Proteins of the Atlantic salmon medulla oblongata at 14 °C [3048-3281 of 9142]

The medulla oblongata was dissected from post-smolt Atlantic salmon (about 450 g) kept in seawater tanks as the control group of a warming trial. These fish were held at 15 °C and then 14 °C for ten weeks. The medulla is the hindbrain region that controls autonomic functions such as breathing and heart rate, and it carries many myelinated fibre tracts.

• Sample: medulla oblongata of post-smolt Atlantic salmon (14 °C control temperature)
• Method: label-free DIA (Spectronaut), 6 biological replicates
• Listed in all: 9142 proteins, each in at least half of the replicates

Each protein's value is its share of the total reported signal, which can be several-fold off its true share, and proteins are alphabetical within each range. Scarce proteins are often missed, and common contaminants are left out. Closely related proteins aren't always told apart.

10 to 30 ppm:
Symbol,Protein
abi1,Abl interactor 1 isoform X1
adprh,ADP-ribosylarginine hydrolase
afg3l2,AFG3-like protein 2
agmat,"Agmatinase, mitochondrial isoform X1"
ALDOC,Fructose-bisphosphate aldolase
ano10,Anoctamin
ARL9,ADP-ribosylation factor-like protein 9
BMCC1,BNIP2 motif-containing molecule at the C-terminal region 1
ciapin1-B,Anamorsin-B
col6a2,Collagen alpha-2(VI) chain
COPZ1,Coatomer subunit zeta
cpsf6,Cleavage and polyadenylation specificity factor subunit 6
dc1i2,Cytoplasmic dynein 1 intermediate chain 2 isoform X1
dhcr24,Delta(24)-sterol reductase
eif2b1,Translation initiation factor eIF-2B subunit alpha
ERF3B,Eukaryotic peptide chain release factor GTP-binding subunit ERF3B
ETHE1,"ETHE1 protein, mitochondrial"
exoc7,Exocyst complex component 7
fam107a,Protein FAM107A isoform X1
gmppb,mannose-1-phosphate guanylyltransferase
gys1,Glycogen [starch] synthase
hnrh1,Heterogeneous nuclear ribonucleoprotein H isoform X1
igsf8,Immunoglobulin superfamily member 8
ipo4,Importin-4
katnal1,Katanin p60 ATPase-containing subunit A1
LANC2,LanC-like protein 2
LEG9,Galectin
lgi2,Leucine-rich repeat LGI family member 2
lkha4,Leukotriene A(4) hydrolase
LOC100196663,Adenosine kinase
LOC100380664,Cytoglobin-2
LOC100380674,Echinoderm microtubule-associated protein-like 2 isoform X1
LOC100380723,Exportin-1
LOC100380859,Anion exchange protein
LOC106560588,Histidine-rich glycoprotein-like
LOC106561223,Protein piccolo-like
LOC106561375,"Acylglycerol kinase, mitochondrial"
LOC106561389,UPF0606 protein KIAA1549-like isoform X1
LOC106561854,60S ribosomal protein L4-B isoform X1
LOC106562262,Methenyltetrahydrofolate synthase domain-containing protein
LOC106562280,Protein transport protein Sec31A-like isoform X1
LOC106562961,Noelin-like isoform X1
LOC106563047,Homer protein homolog 1-like isoform X1
LOC106563219,Serine/threonine-protein phosphatase 2A 55 kDa regulatory subunit B
LOC106563294,ADP-ribosylation factor-like protein 3 isoform X1
LOC106563365,Pro-MCH 2
LOC106563448,Spectrin beta chain
LOC106564596,Transmembrane channel-like protein
LOC106564885,Beta-2-glycoprotein 1
LOC106564921,Regulatory-associated protein of mTOR-like isoform X1
LOC106565430,Gelsolin
LOC106565640,Rootletin-like isoform X1
LOC106565729,Neural cell adhesion molecule L1-like protein isoform X1
LOC106565740,G-protein-signaling modulator 1-like isoform X1
LOC106566032,60S acidic ribosomal protein P2
LOC106566333,Uncharacterized protein LOC106566333
LOC106566692,Charged multivesicular body protein 4b-like
LOC106566938,Choline/ethanolaminephosphotransferase 1-like
LOC106566958,Protein RER1
LOC106566970,Eukaryotic translation initiation factor 4B-like isoform X1
LOC106567177,"Coenzyme Q-binding protein COQ10 homolog A, mitochondrial-like isoform X1"
LOC106567294,diphosphoinositol-polyphosphate diphosphatase
LOC106567382,Large neutral amino acids transporter small subunit 1-like
LOC106567421,Heterogeneous nuclear ribonucleoprotein H-like isoform X1
LOC106567504,Gamma-aminobutyric acid receptor subunit gamma-2 isoform X1
LOC106567573,Trafficking protein particle complex subunit 13
LOC106567868,Connector enhancer of kinase suppressor of ras 2-like isoform X1
LOC106567898,Ribonuclease kappa
LOC106568018,Ras-related protein Rab-24-like
LOC106568295,Tyrosine-protein phosphatase non-receptor type
LOC106568723,SH3-containing GRB2-like protein 3-interacting protein 1
LOC106568763,Nucleolin-like
LOC106568849,"28S ribosomal protein S2, mitochondrial-like"
LOC106569141,Adhesion G protein-coupled receptor L2-like isoform X1
LOC106569426,Proteasome subunit beta
LOC106570440,Engulfment and cell motility protein 1-like isoform X1
LOC106570608,Small nuclear ribonucleoprotein Sm D1
LOC106570802,Calcium/calmodulin-dependent protein kinase type II subunit beta-like isoform X1
LOC106571738,"1-phosphatidylinositol 4,5-bisphosphate phosphodiesterase beta-1-like"
LOC106571865,"Membrane-associated guanylate kinase, WW and PDZ domain-containing protein 1-like isoform X1"
LOC106571904,Cat eye syndrome critical region protein 5-like isoform X1
LOC106572070,GRIP1-associated protein 1-like isoform X1
LOC106572271,cAMP-dependent protein kinase type II-beta regulatory subunit-like isoform X1
LOC106572373,WD repeat-containing protein 13-like isoform X1
LOC106572636,Prefoldin subunit 4
LOC106572714,Structural maintenance of chromosomes protein
LOC106572845,Transporter
LOC106572869,Heat shock 70 kDa protein-like
LOC106572918,Host cell factor 1-like isoform X1
LOC106573416,"selenide, water dikinase"
LOC106573542,Scaffold attachment factor B2-like isoform X1
LOC106573603,Protein Dos-like isoform X1
LOC106574229,Plakophilin-4-like isoform X1
LOC106575476,"Short/branched chain specific acyl-CoA dehydrogenase, mitochondrial-like"
LOC106575604,protein-serine/threonine phosphatase
LOC106576183,Cyclin-dependent kinase 17-like
LOC106576878,Erlin-1
LOC106578631,Uncharacterized protein isoform X1
LOC106579212,Uncharacterized protein si:ch211-183d21.1
LOC106579417,t-SNARE domain-containing protein 1-like
LOC106579465,Pyruvate dehydrogenase E1 component subunit alpha
LOC106579597,5'-AMP-activated protein kinase subunit gamma-1-like isoform X1
LOC106579938,Malectin-like
LOC106579971,Protein SET
LOC106580758,A-kinase anchor protein 12-like
LOC106581047,Lissencephaly-1 homolog
LOC106581311,Long-chain-fatty-acid--CoA ligase 3-like isoform X1
LOC106581331,von Willebrand factor A domain-containing protein 5A-like isoform X1
LOC106581334,non-specific serine/threonine protein kinase
LOC106581384,Stromal interaction molecule 1-like isoform X1
LOC106581602,Nectin-1-like
LOC106581769,Calcium-binding mitochondrial carrier protein Aralar1-like
LOC106581996,"Type I inositol 3,4-bisphosphate 4-phosphatase-like"
LOC106582807,Glutamate receptor
LOC106582883,Bcl-2-like protein 1
LOC106583012,Guanine nucleotide-binding protein-like 3
LOC106583195,Glutamate receptor
LOC106583697,Cytochrome c oxidase assembly protein COX14 homolog isoform X1
LOC106583718,Coiled-coil domain-containing protein 51-like
LOC106583746,Dedicator of cytokinesis protein 3-like isoform X1
LOC106583951,Malic enzyme
LOC106584027,"Ubiquinone biosynthesis O-methyltransferase, mitochondrial"
LOC106584712,Neuroplastin-like isoform X1
LOC106585073,Fumarylacetoacetate hydrolase domain-containing protein 2-like isoform X1
LOC106585163,Polyadenylate-binding protein-interacting protein 1-like
LOC106585386,"28S ribosomal protein S30, mitochondrial-like"
LOC106585520,Nuclear receptor corepressor 2-like
LOC106585548,U5 small nuclear ribonucleoprotein 200 kDa helicase
LOC106585734,Lysosome membrane protein 2-like
LOC106586310,Rab3 GTPase-activating protein catalytic subunit
LOC106587102,Protein kinase C and casein kinase II substrate protein 3-like isoform X1
LOC106587268,B-cadherin-like
LOC106587291,Phosphorylase b kinase regulatory subunit
LOC106587460,Synaptotagmin-9-like
LOC106587490,60S acidic ribosomal protein P2
LOC106588410,Uncharacterized protein
LOC106588580,Synaptic vesicle glycoprotein 2A-like isoform X1
LOC106588807,Centrosomal protein of 170 kDa-like isoform X1
LOC106589412,Protein transport protein Sec24C-like isoform X1
LOC106589447,Nucleoside diphosphate kinase
LOC106589936,CDGSH iron-sulfur domain-containing protein 1-like isoform X1
LOC106590310,Late secretory pathway protein AVL9 homolog isoform X1
LOC106590456,Disco-interacting protein 2 homolog C-like
LOC106592054,Cartilage acidic protein 1-like
LOC106592451,Cytoplasmic dynein 1 intermediate chain 1-like isoform X1
LOC106592890,Phospholysine phosphohistidine inorganic pyrophosphate phosphatase-like
LOC106595578,Hsp90 co-chaperone Cdc37
LOC106599824,"Arf-GAP with GTPase, ANK repeat and PH domain-containing protein 3-like isoform X1"
LOC106600641,Sidoreflexin
LOC106600990,116 kDa U5 small nuclear ribonucleoprotein component
LOC106601338,"Thioredoxin, mitochondrial-like isoform X1"
LOC106601663,PDZ domain-containing protein GIPC1-like
LOC106603049,Matrin-3-like
LOC106603108,non-specific serine/threonine protein kinase
LOC106603546,"Spectrin beta chain, non-erythrocytic 4-like"
LOC106603731,TIP41-like protein
LOC106603861,BTB/POZ domain-containing protein KCTD16-like
LOC106603967,Core histone macro-H2A
LOC106604381,Neutral alpha-glucosidase AB-like isoform X1
LOC106604511,Electron transfer flavoprotein-ubiquinone oxidoreductase
LOC106604541,SEC23-interacting protein-like isoform X1
LOC106604901,Ras-related protein Rab-33A-like
LOC106605281,Ras/Rap GTPase-activating protein SynGAP-like isoform X1
LOC106605301,Uncharacterized protein LOC106605301
LOC106605745,Myosin-10-like
LOC106605942,Uncharacterized protein
LOC106606163,"39S ribosomal protein L13, mitochondrial-like"
LOC106606250,"39S ribosomal protein L12, mitochondrial-like isoform X1"
LOC106606425,ethanolamine-phosphate cytidylyltransferase
LOC106606574,Protein Njmu-R1-like
LOC106607051,GTPase IMAP family member 7-like isoform X1
LOC106607171,Hsc70-interacting protein-like isoform X1
LOC106607292,Ras-related protein Rab-5C-like isoform X1
LOC106607733,Laminin subunit alpha-4-like
LOC106607850,CAD protein
LOC106608054,Trichohyalin-like
LOC106608156,Protein farnesyltransferase subunit beta
LOC106609111,GRAM domain-containing protein 4-like isoform X1
LOC106609209,cAMP-dependent protein kinase type II-beta regulatory subunit-like
LOC106609419,Protein phosphatase 1 regulatory subunit
LOC106611308,Sorting nexin-9-like
LOC106612818,Ribosome maturation protein SBDS
LOC106613009,CD166 antigen homolog A-like isoform X1
LOC106613061,"ES1 protein homolog, mitochondrial-like"
LOC106613507,protein-tyrosine-phosphatase
LOC106613675,Myeloid-derived growth factor-like
LYPL1,palmitoyl-protein hydrolase
mkrn2,RING-type E3 ubiquitin transferase
MOES,Moesin
mtor,Serine/threonine-protein kinase TOR
mtx3,Metaxin
nt5m,"5'(3')-deoxyribonucleotidase, mitochondrial"
opa3,Optic atrophy 3 protein
parp1,Poly [ADP-ribose] polymerase
PFD3,Prefoldin subunit 3
pfdn5,Prefoldin subunit 5 isoform X1
PICK1,PRKCA-binding protein
prkar2b,cAMP-dependent protein kinase type II-beta regulatory subunit
PRS8,26S protease regulatory subunit 8
PSA2,Proteasome subunit alpha type
PSD10,26S proteasome non-ATPase regulatory subunit 10
psmd5,26S proteasome non-ATPase regulatory subunit 5
PSMG1,Proteasome assembly chaperone 1
psmg2,Proteasome assembly chaperone 2
ptprf,protein-tyrosine-phosphatase
rae1,mRNA export factor isoform X1
RAP2C,small monomeric GTPase
RBX2,RING-box protein 2
renbp,N-acylglucosamine 2-epimerase
RM11,60S ribosomal protein L12
RM21,"39S ribosomal protein L21, mitochondrial"
rnls,Renalase isoform X1
rps13,40S ribosomal protein S13
RWDD1,RWD domain-containing protein 1
SC61B,Protein transport protein Sec61 subunit beta
scrn3,Secernin-3
selu,Selenoprotein U
SH3L1,SH3 domain-binding glutamic acid-rich-like protein
SIRT2,NAD-dependent protein deacetylase
SMD2,Small nuclear ribonucleoprotein Sm D2
srsf9,Serine/arginine-rich splicing factor 9
stx12,Syntaxin-12 isoform X2
stxbp3,Syntaxin-binding protein 3
SURF4,Surfeit locus protein 4
tagln3,Transgelin
TM14C,Transmembrane protein 14C
TOM7,Mitochondrial import receptor subunit TOM7 homolog
trappc1,Trafficking protein particle complex subunit
trappc2l,Trafficking protein particle complex subunit 2-like protein
TYPX,Nucleoredoxin
ufc1,Ubiquitin-fold modifier-conjugating enzyme 1
wdr48,WD repeat-containing protein 48
YK002,Fibronectin type-III domain-containing protein UNQ728/PRO1410 homolog
zyx,Zyxin isoform X1